Title: Effect of the proteasome inhibitor MG132 on PSMA4-miniTurbo proximity labelling in human HEK293 cells

Flp-In T-REx HEK293 cells expressing the 20S proteasome subunit PSMA4 fused to the biotin ligase miniTurbo were treated with the proteasome inhibitor MG132 for 4 hours, with biotin added for the last 2 hours. Biotinylated proteins near the proteasome were then captured on streptavidin and compared with those from untreated cells of the same line. MG132 blocks the proteasome's proteolytic sites, so proteins that are normally degraded quickly may build up close to proteasomes.

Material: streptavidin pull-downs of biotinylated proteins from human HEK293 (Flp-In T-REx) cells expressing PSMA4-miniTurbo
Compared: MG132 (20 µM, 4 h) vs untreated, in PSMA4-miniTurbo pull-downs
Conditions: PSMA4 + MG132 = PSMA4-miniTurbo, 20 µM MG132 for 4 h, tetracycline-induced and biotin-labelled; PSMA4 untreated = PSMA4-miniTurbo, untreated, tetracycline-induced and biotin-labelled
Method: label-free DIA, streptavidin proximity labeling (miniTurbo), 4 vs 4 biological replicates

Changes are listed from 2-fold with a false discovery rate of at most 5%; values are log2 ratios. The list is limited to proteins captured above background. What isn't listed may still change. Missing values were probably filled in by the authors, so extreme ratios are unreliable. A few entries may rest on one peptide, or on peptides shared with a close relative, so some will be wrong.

Of 5175 proteins tested, 3 were higher and none lower in “PSMA4 + MG132” than in “PSMA4 untreated”.

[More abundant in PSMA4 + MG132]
gene,description,log2_fold_change,same_direction_in
OSER1,Oxidative stress-responsive serine-rich protein 1,+2.1,4/4
PSME3,Proteasome activator complex subunit 3,+1.8,4/4
PSME1,Proteasome activator complex subunit 1,+1.8,4/4

Two subunits of the PA28 proteasome activators, PSME3 (PA28γ) and PSME1 (PA28α), rise near the tagged proteasome after inhibition, which suggests that more activator is recruited to the core particle. OSER1 also rises and is a possible short-lived proteasome substrate.